**Bone morphogenetic protein 10 (Bmp10), Mus musculus**

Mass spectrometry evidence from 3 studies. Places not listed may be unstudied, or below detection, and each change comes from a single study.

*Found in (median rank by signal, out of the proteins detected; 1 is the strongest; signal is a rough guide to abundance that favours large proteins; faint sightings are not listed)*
right atrium — rank 290 of 5500 (2 studies, 270 to 320)
heart left ventricle — rank 3300 of 5100 (1 study)

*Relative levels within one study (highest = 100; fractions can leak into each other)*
right atrium 100, left ventricle 1, left atrium 1, right ventricle 1

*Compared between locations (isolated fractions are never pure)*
right atrium vs right ventricle, in heart tissue of mice: 2700× higher (n=3)